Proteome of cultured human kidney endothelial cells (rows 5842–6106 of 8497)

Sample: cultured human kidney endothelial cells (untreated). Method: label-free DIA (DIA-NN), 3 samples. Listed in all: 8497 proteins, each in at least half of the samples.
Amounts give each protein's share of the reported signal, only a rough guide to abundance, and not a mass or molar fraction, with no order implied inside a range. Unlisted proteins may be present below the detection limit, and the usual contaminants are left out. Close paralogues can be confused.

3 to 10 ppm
  ACTR8 (Actin-related protein 8) [Q9H981]
  AKAP10 (A-kinase anchor protein 10, mitochondrial) [O43572]
  AKR1C3 (Aldo-keto reductase family 1 member C3) [P42330]
  ALS2 (Alsin) [Q96Q42]
  AMZ2 (Archaemetzincin-2) [Q86W34]
  ANKMY2 (Ankyrin repeat and MYND domain-containing protein 2) [Q8IV38]
  ANKRD40 (Ankyrin repeat domain-containing protein 40) [Q6AI12]
  ANKRD54 (Ankyrin repeat domain-containing protein 54) [Q6NXT1]
  ANLN (Anillin) [Q9NQW6]
  ANTXR2 (Anthrax toxin receptor 2) [P58335]
  AP5B1 (AP-5 complex subunit beta-1) [Q2VPB7]
  AP5S1 (AP-5 complex subunit sigma-1) [Q9NUS5]
  AQP1 (Aquaporin-1) [P29972]
  ARHGAP22 (Rho GTPase-activating protein 22) [Q7Z5H3]
  ARHGAP26 (Rho GTPase-activating protein 26) [Q9UNA1]
  ARL15 (ADP-ribosylation factor-like protein 15) [Q9NXU5]
  ARSK (Arylsulfatase K) [Q6UWY0]
  ASAP3 (Arf-GAP with SH3 domain, ANK repeat and PH domain-containing protein 3) [Q8TDY4]
  ATF7 (Cyclic AMP-dependent transcription factor ATF-7) [P17544]
  ATG12 (Ubiquitin-like protein ATG12) [O94817]
  B4GALT5 (Beta-1,4-galactosyltransferase 5) [O43286]
  BCKDHB (2-oxoisovalerate dehydrogenase subunit beta, mitochondrial) [P21953]
  BIRC2 (Baculoviral IAP repeat-containing protein 2) [Q13490]
  BLOC1S5 (Biogenesis of lysosome-related organelles complex 1 subunit 5) [Q8TDH9]
  BLTP2 (Bridge-like lipid transfer protein family member 2) [Q14667]
  BMP6 (Bone morphogenetic protein 6) [P22004]
  BORCS7 (BLOC-1-related complex subunit 7) [Q96B45]
  BRAF (Serine/threonine-protein kinase B-raf) [P15056]
  BRD1 (Bromodomain-containing protein 1) [O95696]
  C19orf12 (Protein C19orf12) [Q9NSK7]
  C2CD5 (C2 domain-containing protein 5) [Q86YS7]
  C2orf76 (UPF0538 protein C2orf76) [Q3KRA6]
  C6orf47 (Uncharacterized protein C6orf47) [O95873]
  C6orf89 (Bombesin receptor-activated protein C6orf89) [Q6UWU4]
  C9orf78 (Splicing factor C9orf78) [Q9NZ63]
  CA13 (Carbonic anhydrase 13) [Q8N1Q1]
  CABLES1 (CDK5 and ABL1 enzyme substrate 1) [Q8TDN4]
  CCDC181 (Coiled-coil domain-containing protein 181) [Q5TID7]
  CCDC61 (Centrosomal protein CCDC61) [Q9Y6R9]
  CCDC88C (Protein Daple) [Q9P219]
  CDC42EP3 (Cdc42 effector protein 3) [Q9UKI2]
  CDK16 (Cyclin-dependent kinase 16) [Q00536]
  CDYL (Chromodomain Y-like protein) [Q9Y232]
  CDYL2 (Chromodomain Y-like protein 2) [Q8N8U2]
  CENPC (Centromere protein C) [Q03188]
  CEP41 (Centrosomal protein of 41 kDa) [Q9BYV8]
  CEP68 (Centrosomal protein of 68 kDa) [Q76N32]
  CERS5 (Ceramide synthase 5) [Q8N5B7]
  CHD7 (Chromodomain-helicase-DNA-binding protein 7) [Q9P2D1]
  CHN1 (N-chimaerin) [P15882]
  CIAO3 (Cytosolic iron-sulfur assembly component 3) [Q9H6Q4]
  CIP2A (Protein CIP2A) [Q8TCG1]
  CIR1 (Corepressor interacting with RBPJ 1) [Q86X95]
  CKS2 (Cyclin-dependent kinases regulatory subunit 2) [P33552]
  CLEC2B (C-type lectin domain family 2 member B) [Q92478]
  CNEP1R1 (Nuclear envelope phosphatase-regulatory subunit 1) [Q8N9A8]
  CNOT8 (CCR4-NOT transcription complex subunit 8) [Q9UFF9]
  CNST (Consortin) [Q6PJW8]
  COMTD1 (Catechol O-methyltransferase domain-containing protein 1) [Q86VU5]
  COPZ2 (Coatomer subunit zeta-2) [Q9P299]
  CRTC2 (CREB-regulated transcription coactivator 2) [Q53ET0]
  CRYBG3 (Very large A-kinase anchor protein) [Q68DQ2]
  CTDSP1 (Carboxy-terminal domain RNA polymerase II polypeptide A small phosphatase 1) [Q9GZU7]
  CUL7 (Cullin-7) [Q14999]
  CUX1 (Homeobox protein cut-like 1) [P39880]
  CXXC1 (CXXC-type zinc finger protein 1) [Q9P0U4]
  CYB561A3 (Lysosomal membrane ascorbate-dependent ferrireductase CYB561A3) [Q8NBI2]
  DAB2IP (Disabled homolog 2-interacting protein) [Q5VWQ8]
  DCAF5 (DDB1- and CUL4-associated factor 5) [Q96JK2]
  DCAF6 (DDB1- and CUL4-associated factor 6) [Q58WW2]
  DDA1 (DET1- and DDB1-associated protein 1) [Q9BW61]
  DENND11 (DENN domain-containing protein 11) [A4D1U4]
  DHRS11 (Dehydrogenase/reductase SDR family member 11) [Q6UWP2]
  DKK1 (Dickkopf-related protein 1) [O94907]
  DMAP1 (DNA methyltransferase 1-associated protein 1) [Q9NPF5]
  DMXL1 (DmX-like protein 1) [Q9Y485]
  DNAJC30 (DnaJ homolog subfamily C member 30, mitochondrial) [Q96LL9]
  DPF3 (Zinc finger protein DPF3) [Q92784]
  DYNLT3 (Dynein light chain Tctex-type 3) [P51808]
  ECSIT (Evolutionarily conserved signaling intermediate in Toll pathway, mitochondrial) [Q9BQ95]
  EED (Polycomb protein EED) [O75530]
  EFNB2 (Ephrin-B2) [P52799]
  EHBP1L1 (EH domain-binding protein 1-like protein 1) [Q8N3D4]
  EIF4EBP2 (Eukaryotic translation initiation factor 4E-binding protein 2) [Q13542]
  EMC9 (ER membrane protein complex subunit 9) [Q9Y3B6]
  EML2 (Echinoderm microtubule-associated protein-like 2) [O95834]
  EYA3 (Protein phosphatase EYA3) [Q99504]
  FADS3 (Fatty acid desaturase 3) [Q9Y5Q0]
  FAM120C (Constitutive coactivator of PPAR-gamma-like protein 2) [Q9NX05]
  FAM89A (Protein FAM89A) [Q96GI7]
  FBH1 (F-box DNA helicase 1) [Q8NFZ0]
  FBXO42 (F-box only protein 42) [Q6P3S6]
  FBXW9 (F-box/WD repeat-containing protein 9) [Q5XUX1]
  FGD1 (FYVE, RhoGEF and PH domain-containing protein 1) [P98174]
  FLCN (Folliculin) [Q8NFG4]
  FRY (Protein furry homolog) [Q5TBA9]
  FURIN (Furin) [P09958]
  FZD4 (Frizzled-4) [Q9ULV1]
  GBP4 (Guanylate-binding protein 4) [Q96PP9]
  GIMAP6 (GTPase IMAP family member 6) [Q6P9H5]
  GINS1 (DNA replication complex GINS protein PSF1) [Q14691]
  GINS3 (DNA replication complex GINS protein PSF3) [Q9BRX5]
  GLE1 (mRNA export factor GLE1) [Q53GS7]
  GLUL (Glutamine synthetase) [P15104]
  GORASP1 (Golgi reassembly-stacking protein 1) [Q9BQQ3]
  GPCPD1 (Glycerophosphocholine phosphodiesterase GPCPD1) [Q9NPB8]
  GPN2 (GPN-loop GTPase 2) [Q9H9Y4]
  GPR89A/GPR89B (Golgi pH regulator A) [B7ZAQ6]
  GPSM3 (G-protein-signaling modulator 3) [Q9Y4H4]
  GRAMD4 (GRAM domain-containing protein 4) [Q6IC98]
  GSTA5 (Glutathione S-transferase A5) [Q7RTV2]
  HAUS6 (HAUS augmin-like complex subunit 6) [Q7Z4H7]
  HDAC3 (Histone deacetylase 3) [O15379]
  HELZ2 (3'-5' exoribonuclease HELZ2) [Q9BYK8]
  HSCB (Iron-sulfur cluster co-chaperone protein HscB) [Q8IWL3]
  IFT140 (Intraflagellar transport protein 140 homolog) [Q96RY7]
  IFT25 (Intraflagellar transport protein 25 homolog) [Q9Y547]
  IGF1R (Insulin-like growth factor 1 receptor) [P08069]
  IRF2BP1 (Interferon regulatory factor 2-binding protein 1) [Q8IU81]
  ISG20L2 (Interferon-stimulated 20 kDa exonuclease-like 2) [Q9H9L3]
  ITPK1 (Inositol-tetrakisphosphate 1-kinase) [Q13572]
  JUND (Transcription factor JunD) [P17535]
  KATNA1 (Katanin p60 ATPase-containing subunit A1) [O75449]
  KATNB1 (Katanin p80 WD40 repeat-containing subunit B1) [Q9BVA0]
  KBTBD2 (Kelch repeat and BTB domain-containing protein 2) [Q8IY47]
  KCNAB2 (Voltage-gated potassium channel subunit beta-2) [Q13303]
  KIAA0319L (Dyslexia-associated protein KIAA0319-like protein) [Q8IZA0]
  KIF23 (Kinesin-like protein KIF23) [Q02241]
  KIF3A (Kinesin-like protein KIF3A) [Q9Y496]
  KIF3C/KIF3B (Kinesin-like protein KIF3C) [O14782]
  KIF4A (Chromosome-associated kinesin KIF4A) [O95239]
  LDB2 (LIM domain-binding protein 2) [O43679]
  LRIG1 (Leucine-rich repeats and immunoglobulin-like domains protein 1) [Q96JA1]
  LRMDA (Leucine-rich melanocyte differentiation-associated protein) [Q9H2I8]
  MAD2L1BP (MAD2L1-binding protein) [Q15013]
  MADD (MAP kinase-activating death domain protein) [Q8WXG6]
  MAP3K4 (Mitogen-activated protein kinase kinase kinase 4) [Q9Y6R4]
  MARF1 (Meiosis regulator and mRNA stability factor 1) [Q9Y4F3]
  MBD1 (Methyl-CpG-binding domain protein 1) [Q9UIS9]
  MECOM (Histone-lysine N-methyltransferase MECOM) [Q03112]
  MED27 (Mediator of RNA polymerase II transcription subunit 27) [Q6P2C8]
  MED6 (Mediator of RNA polymerase II transcription subunit 6) [O75586]
  MEGF6 (Multiple epidermal growth factor-like domains protein 6) [O75095]
  MET (Hepatocyte growth factor receptor) [P08581]
  MGAT4B (Alpha-1,3-mannosyl-glycoprotein 4-beta-N-acetylglucosaminyltransferase B) [Q9UQ53]
  MICU2 (Calcium uptake protein 2, mitochondrial) [Q8IYU8]
  MINDY1 (Ubiquitin carboxyl-terminal hydrolase MINDY-1) [Q8N5J2]
  MLX (Max-like protein X) [Q9UH92]
  MMAA (Methylmalonic aciduria type A protein, mitochondrial) [Q8IVH4]
  MMADHC (Cobalamin trafficking protein CblD) [Q9H3L0]
  MPHOSPH8 (M-phase phosphoprotein 8) [Q99549]
  MPZL2 (Myelin protein zero-like protein 2) [O60487]
  MRPS18C (Small ribosomal subunit protein bS18m) [Q9Y3D5]
  MTHFS (5-formyltetrahydrofolate cyclo-ligase) [P49914]
  MTRR (Methionine synthase reductase) [Q9UBK8]
  MUL1 (Mitochondrial ubiquitin ligase activator of NFKB 1) [Q969V5]
  MYRIP (Rab effector MyRIP) [Q8NFW9]
  NAALAD2 (N-acetylated-alpha-linked acidic dipeptidase 2) [Q9Y3Q0]
  NABP2 (SOSS complex subunit B1) [Q9BQ15]
  NDUFAF1 (Complex I intermediate-associated protein 30, mitochondrial) [Q9Y375]
  NEPRO (Nucleolus and neural progenitor protein) [Q6NW34]
  NEXN (Nexilin) [Q0ZGT2]
  NFXL1 (NF-X1-type zinc finger protein NFXL1) [Q6ZNB6]
  NFYA (Nuclear transcription factor Y subunit alpha) [P23511]
  NKTR (NK-tumor recognition protein) [P30414]
  NOM1 (Nucleolar MIF4G domain-containing protein 1) [Q5C9Z4]
  NUBPL (Iron-sulfur cluster transfer protein NUBPL) [Q8TB37]
  ORC2 (Origin recognition complex subunit 2) [Q13416]
  ORC5 (Origin recognition complex subunit 5) [O43913]
  OSBPL7 (Oxysterol-binding protein-related protein 7) [Q9BZF2]
  PAK1 (Serine/threonine-protein kinase PAK 1) [Q13153]
  PCIF1 (mRNA (2'-O-methyladenosine-N(6)-)-methyltransferase) [Q9H4Z3]
  PCTP (Phosphatidylcholine transfer protein) [Q9UKL6]
  PDCD2 (Programmed cell death protein 2) [Q16342]
  PDE3A (cGMP-inhibited 3',5'-cyclic phosphodiesterase 3A) [Q14432]
  PHF3 (PHD finger protein 3) [Q92576]
  PHKG2 (Phosphorylase b kinase gamma catalytic chain, liver/testis isoform) [P15735]
  PIP5K1A (Phosphatidylinositol 4-phosphate 5-kinase type-1 alpha) [Q99755]
  PKP4 (Plakophilin-4) [Q99569]
  PLCD1 (1-phosphatidylinositol 4,5-bisphosphate phosphodiesterase delta-1) [P51178]
  PLPP6 (Polyisoprenoid diphosphate/phosphate phosphohydrolase PLPP6) [Q8IY26]
  PLXNA3 (Plexin-A3) [P51805]
  PNPLA8 (Calcium-independent phospholipase A2-gamma) [Q9NP80]
  POLR1H (DNA-directed RNA polymerase I subunit RPA12) [Q9P1U0]
  POMGNT1 (Protein O-linked-mannose beta-1,2-N-acetylglucosaminyltransferase 1) [Q8WZA1]
  POTEJ (POTE ankyrin domain family member J) [P0CG39]
  PPDPF (Pancreatic progenitor cell differentiation and proliferation factor) [Q9H3Y8]
  PRAG1 (Inactive tyrosine-protein kinase PRAG1) [Q86YV5]
  PRDM2 (PR domain zinc finger protein 2) [Q13029]
  PREX2 (Phosphatidylinositol 3,4,5-trisphosphate-dependent Rac exchanger 2 protein) [Q70Z35]
  PRKAR1B (cAMP-dependent protein kinase type I-beta regulatory subunit) [P31321]
  PRKCI (Protein kinase C iota type) [P41743]
  PRMT9 (Protein arginine N-methyltransferase 9) [Q6P2P2]
  PRR14 (Proline-rich protein 14) [Q9BWN1]
  PUS10 (tRNA pseudouridine synthase Pus10) [Q3MIT2]
  PUS3 (tRNA pseudouridine(38/39) synthase) [Q9BZE2]
  RAB38 (Ras-related protein Rab-38) [P57729]
  RALGPS2 (Ras-specific guanine nucleotide-releasing factor RalGPS2) [Q86X27]
  RANGRF (Ran guanine nucleotide release factor) [Q9HD47]
  RASAL2 (Ras GTPase-activating protein nGAP) [Q9UJF2]
  RBIS (Ribosomal biogenesis factor) [Q8N0T1]
  RENBP (N-acylglucosamine 2-epimerase) [P51606]
  RIF1 (Telomere-associated protein RIF1) [Q5UIP0]
  RNF113A (E3 ubiquitin-protein ligase RNF113A) [O15541]
  RPS6KA1 (Ribosomal protein S6 kinase alpha-1) [Q15418]
  RUFY2 (RUN and FYVE domain-containing protein 2) [Q8WXA3]
  SAMD9L (Sterile alpha motif domain-containing protein 9-like) [Q8IVG5]
  SAP130 (Histone deacetylase complex subunit SAP130) [Q9H0E3]
  SDC1 (Syndecan-1) [P18827]
  SECISBP2L (Selenocysteine insertion sequence-binding protein 2-like) [Q93073]
  SETX (Probable helicase senataxin) [Q7Z333]
  SFRP1 (Secreted frizzled-related protein 1) [Q8N474]
  SH2B3 (SH2B adapter protein 3) [Q9UQQ2]
  SH3GL2 (Endophilin-A1) [Q99962]
  SLBP (Histone RNA hairpin-binding protein) [Q14493]
  SLC25A32 (Solute carrier family 25 member 32) [Q9H2D1]
  SLC25A46 (Mitochondrial outer membrane protein SLC25A46) [Q96AG3]
  SLC30A6 (Zinc transporter 6) [Q6NXT4]
  SLC39A11 (Zinc transporter ZIP11) [Q8N1S5]
  SLC46A3 (Lysosomal proton-coupled steroid conjugate and bile acid symporter SLC46A3) [Q7Z3Q1]
  SLC7A11 (Cystine/glutamate transporter) [Q9UPY5]
  SLFN13/SLFN11 (Schlafen family member 13) [Q68D06]
  SMAD5 (Mothers against decapentaplegic homolog 5) [Q99717]
  SNX19 (Sorting nexin-19) [Q92543]
  SOS1 (Son of sevenless homolog 1) [Q07889]
  SOX18 (Transcription factor SOX-18) [P35713]
  SOX7 (Transcription factor SOX-7) [Q9BT81]
  SPDL1 (Protein Spindly) [Q96EA4]
  SPINDOC (Spindlin interactor and repressor of chromatin-binding protein) [Q9BUA3]
  ST3GAL2 (CMP-N-acetylneuraminate-beta-galactosamide-alpha-2,3-sialyltransferase 2) [Q16842]
  STK11 (Serine/threonine-protein kinase STK11) [Q15831]
  SUMO3 (Small ubiquitin-related modifier 3) [P55854]
  SUZ12 (Polycomb protein SUZ12) [Q15022]
  SYF2 (Pre-mRNA-splicing factor SYF2) [O95926]
  TAF4 (Transcription initiation factor TFIID subunit 4) [O00268]
  TBC1D8 (TBC1 domain family member 8) [O95759]
  TBPL1 (TATA box-binding protein-like 1) [P62380]
  TECPR2 (Tectonin beta-propeller repeat-containing protein 2) [O15040]
  THBD (Thrombomodulin) [P07204]
  THNSL1 (Threonine synthase-like 1) [Q8IYQ7]
  TMEM223 (Transmembrane protein 223) [A0PJW6]
  TMEM35B (Transmembrane protein 35B) [Q8NCS4]
  TMEM41A (Transmembrane protein 41A) [Q96HV5]
  TMEM44 (Transmembrane protein 44) [Q2T9K0]
  TOMM40L (Mitochondrial import receptor subunit TOM40B) [Q969M1]
  TRAPPC10 (Trafficking protein particle complex subunit 10) [P48553]
  TREX1 (Three-prime repair exonuclease 1) [Q9NSU2]
  TRPM4 (Transient receptor potential cation channel subfamily M member 4) [Q8TD43]
  TUBA8 (Tubulin alpha-8 chain) [Q9NY65]
  TUBGCP5 (Gamma-tubulin complex component 5) [Q96RT8]
  UBAC1 (Ubiquitin-associated domain-containing protein 1) [Q9BSL1]
  UBE2S (Ubiquitin-conjugating enzyme E2 S) [Q16763]
  UBN1 (Ubinuclein-1) [Q9NPG3]
  UQCC1 (Ubiquinol-cytochrome c reductase complex assembly factor 1) [Q9NVA1]
  URGCP (Up-regulator of cell proliferation) [Q8TCY9]
  USP3 (Ubiquitin carboxyl-terminal hydrolase 3) [Q9Y6I4]
  VEZF1 (Vascular endothelial zinc finger 1) [Q14119]
  WWP2 (NEDD4-like E3 ubiquitin-protein ligase WWP2) [O00308]
  XYLB (Xylulose kinase) [O75191]
  ZBTB10 (Zinc finger and BTB domain-containing protein 10) [Q96DT7]
  ZFYVE9 (Zinc finger FYVE domain-containing protein 9) [O95405]
  ZGPAT (Zinc finger CCCH-type with G patch domain-containing protein) [Q8N5A5]
  ZNF512B (Zinc finger protein 512B) [Q96KM6]
  ZNF609 (Zinc finger protein 609) [O15014]
  ZNF800 (Zinc finger protein 800) [Q2TB10]